== CtsK1 26-29kD-proteinase, Drosophila melanogaster ==

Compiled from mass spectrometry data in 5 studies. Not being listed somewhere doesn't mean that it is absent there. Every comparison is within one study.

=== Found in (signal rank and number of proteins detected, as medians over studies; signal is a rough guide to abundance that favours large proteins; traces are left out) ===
  embryo — no. 64 of 1600 (1 study)
  testis — no. 280 of 5700 (1 study)
  prepupa — no. 660 of 6900 (1 study)
  larva — no. 630 of 5100 (2 studies, 500 to 760)
  S2 cells (Drosophila melanogaster with Cricket paralysis virus) — no. 460 of 1400 (1 study)
  S2 cells — no. 470 of 1400 (1 study)